# Acetolactate synthase small subunit (ilvH), Pseudomonas aeruginosa

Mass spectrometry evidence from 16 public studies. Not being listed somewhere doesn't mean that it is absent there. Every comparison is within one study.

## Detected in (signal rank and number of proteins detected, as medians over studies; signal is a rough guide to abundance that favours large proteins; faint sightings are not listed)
• cultured cells (Pseudomonas aeruginosa with Pseudomonas phage WCHPA-P1) [#340 of 3400 (1 study)]
• intracellular in epithelial cells (Pseudomonas aeruginosa with Homo sapiens) [#710 of 4200 (1 study)]
• cultured cells (Pseudomonas aeruginosa with Pseudomonas phage phiKZ) [#740 of 3000 (2 studies, 280 to 1200)]
• pellicle biofilm [#590 of 1800 (1 study)]
• cultured cells [#850 of 2800 (12 studies, middle half 590 to 1000)]

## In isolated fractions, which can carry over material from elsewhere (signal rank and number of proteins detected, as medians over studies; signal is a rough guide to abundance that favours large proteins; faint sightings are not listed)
• cultured cells, extracellular vesicles [#510 of 1800 (1 study)]
• cultured cells, soluble fraction [#590 of 2200 (1 study)]

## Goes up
• Pseudomonas aeruginosa cultured in LB medium to early stationary phase | oxaborole-resistant mutant 11 vs wild type | 1.7-fold (n=4)
• Pseudomonas aeruginosa UCBPP-PA14 cells in MOPS minimal medium | nutrient-replete growth vs 48 h nitrogen starvation | 3-fold (n=4)

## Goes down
• Pseudomonas aeruginosa clinical isolate LESB58 grown in cation-adjusted Mueller-Hinton broth | hydrogen peroxide (2 h) vs untreated 2 h control | 1.5-fold (n=4)